# Low specificity L-threonine aldolase (ltaE) in Pseudomonas aeruginosa

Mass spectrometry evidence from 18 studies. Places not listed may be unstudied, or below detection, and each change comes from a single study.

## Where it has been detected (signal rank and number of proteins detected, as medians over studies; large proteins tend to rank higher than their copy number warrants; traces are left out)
• cultured cells (Pseudomonas aeruginosa with Pseudomonas phage phiKZ) [no. 540 of 3000 (2 studies, 350 to 720)]
• cultured cells [no. 570 of 2800 (12 studies, middle half 440 to 640)]
• cultured cells (Pseudomonas aeruginosa with Pseudomonas phage WCHPA-P1) [no. 890 of 3400 (1 study)]
• intracellular in epithelial cells (Pseudomonas aeruginosa with Homo sapiens) [no. 1200 of 4200 (1 study)]

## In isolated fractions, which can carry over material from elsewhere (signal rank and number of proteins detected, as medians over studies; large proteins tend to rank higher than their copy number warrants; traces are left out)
• cultured cells, membranes [no. 580 of 3600 (1 study)]
• cultured cells, extracellular vesicles [no. 420 of 1800 (1 study)]
• cultured cells, soluble fraction [no. 490 of 2200 (1 study)]

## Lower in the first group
• carbenicillin (4 h) vs untreated 4 h control [Pseudomonas aeruginosa clinical isolate LESB58 grown in cation-adjusted Mueller-Hinton broth]: 1.5x (n=4)

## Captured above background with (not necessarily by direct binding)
• heme probe IW39 vs DMSO, cells grown in minimal medium [probe-labelled, biotin-enriched proteins from Pseudomonas aeruginosa PAO1 cells]: 2.1x (n=4)